== Zea mays ZEAMMB73_Zm00001d019568 – Phosphoglucosamine mutase family protein ==

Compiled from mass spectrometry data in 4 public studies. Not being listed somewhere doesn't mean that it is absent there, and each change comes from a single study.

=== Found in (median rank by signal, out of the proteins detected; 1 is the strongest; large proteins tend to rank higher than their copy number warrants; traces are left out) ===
* leaf [no. 890 of 1700 (1 study)]
* root [no. 1400 of 3700 (2 studies, 1200 to 1600)]

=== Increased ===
* RuBisCO-depleted leaf extracts of maize inbred B73 | drought (10 days) vs well-watered, in inbred B73 | 1.5x (n=3)